Proteins from interferon-treated HBV-replicating human HepG2H1.3 cells captured by a uracil-containing double-stranded DNA oligomer (034) versus beads alone

A biotinylated 24-nucleotide DNA strand carrying four uracils in place of cytosines was annealed to a complementary strand, so the uracils sit opposite guanines. This mimics the U:G mispairs that APOBEC3 deamination creates. The duplex was immobilised on StrepTactin beads and incubated with lysate of DMSO-differentiated, interferon-treated HepG2H1.3 cells, a human hepatoblastoma line replicating hepatitis B virus. Captured proteins were compared with those bound by empty beads.

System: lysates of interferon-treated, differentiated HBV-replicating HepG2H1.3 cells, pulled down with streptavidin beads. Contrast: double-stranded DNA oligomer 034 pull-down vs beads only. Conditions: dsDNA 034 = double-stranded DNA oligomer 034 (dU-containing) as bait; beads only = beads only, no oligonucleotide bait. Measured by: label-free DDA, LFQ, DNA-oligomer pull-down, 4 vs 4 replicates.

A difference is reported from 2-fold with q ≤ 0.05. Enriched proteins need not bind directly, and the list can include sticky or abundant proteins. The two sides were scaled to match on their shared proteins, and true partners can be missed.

Of 645 proteins compared, 48 were enriched.

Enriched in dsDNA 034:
• SSBP1 [Q04837]: 280×, 4/4 agree, q=4e-08
• MSI2 [Q96DH6]: 260×, 4/4 agree, q=3e-06
• PARP1 [P09874]: 260×, 4/4 agree, q=7e-07
• SUB1 [P53999]: 230×, 4/4 agree, q=4e-05
• XRCC6 [P12956]: 180×, 4/4 agree, q=2e-09
• XRCC5 [P13010]: 170×, 4/4 agree, q=2e-09
• PURB [Q96QR8]: 150×, 4/4 agree, q=0.009
• DDB1 [Q16531]: 110×, 4/4 agree, q=1e-05
• PURA [Q00577]: 78×, 4/4 agree, q=0.005
• HNRNPD [Q14103]: 34×, 4/4 agree, q=6e-06
• MTREX [P42285]: 20×, 4/4 agree, q=0.0009
• MGME1 [Q9BQP7]: 19×, 4/4 agree, q=0.0002
• DDB2 [Q92466]: 14×, 4/4 agree, q=0.003
• HNRNPM [P52272]: 13×, 4/4 agree, q=3e-07
• NCL [P19338]: 11×, 4/4 agree, q=0.002
• SRP14 [P37108]: 10×, 4/4 agree, q=8e-05
• PSME4 [Q14997]: 9.5×, 3/3 agree, q=0.002
• TOP1 [P11387]: 8.1×, 4/4 agree, q=0.0002
• POLR2H [P52434]: 8.1×, 4/4 agree, q=0.01
• RBM14 [Q96PK6]: 8×, 4/4 agree, q=6e-06
• NONO [Q15233]: 6.9×, 4/4 agree, q=0.0001
• CIRBP [Q14011]: 5.6×, 4/4 agree, q=0.02
• PRKDC [P78527]: 4.9×, 4/4 agree, q=4e-05
• SRSF2 [Q01130]: 4.3×, 4/4 agree, q=0.01
• UPF1 [Q92900]: 4.3×, 4/4 agree, q=0.0006
• TARDBP [Q13148]: 4.1×, 4/4 agree, q=0.001
• CSTF2T [Q9H0L4]: 4.1×, 4/4 agree, q=0.003
• TFAM [Q00059]: 3.7×, 4/4 agree, q=0.02
• SFPQ [P23246]: 3.6×, 4/4 agree, q=0.004
• PMPCB [O75439]: 3.4×, 4/4 agree, q=0.004
• SNRNP200 [O75643]: 3.3×, 4/4 agree, q=0.0006
• CLPB [Q9H078]: 3.1×, 4/4 agree, q=0.02
• KATNA1/KATNAL1 [O75449]: 3.1×, 4/4 agree, q=0.04
• BCLAF1 [Q9NYF8]: 3×, 4/4 agree, q=0.01
• RPL5 [P46777]: 2.9×, 4/4 agree, q=0.0009
• SRSF3 [P84103]: 2.9×, 4/4 agree, q=0.01
• HMCES [Q96FZ2]: 2.7×, 4/4 agree, q=0.01
• NUMA1 [Q14980]: 2.6×, 4/4 agree, q=0.05
• CHTOP [Q9Y3Y2]: 2.6×, 4/4 agree, q=0.02
• HNRNPA3 [P51991]: 2.4×, 4/4 agree, q=0.01
• ELAVL1 [Q15717]: 2.3×, 4/4 agree, q=0.01
• FAM120A [Q9NZB2]: 2.2×, 4/4 agree, q=0.02

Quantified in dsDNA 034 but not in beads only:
• RBMS1 [P29558]: 4/4 replicates
• DAZAP1 [Q96EP5]: 4/4 replicates
• CELF1 [Q92879]: 4/4 replicates
• LIN28B [Q6ZN17]: 4/4 replicates
• RBM28 [Q9NW13]: 4/4 replicates
• KHSRP [Q92945]: 4/4 replicates

The list combines single-stranded DNA binders (SSBP1, PUR-alpha and PUR-beta, MSI2) with double-stranded end binders (PARP1, Ku70/80). This mix is consistent with a duplex whose mismatches leave it partly unpaired. The damaged-DNA binding proteins DDB1 and DDB2 are also enriched.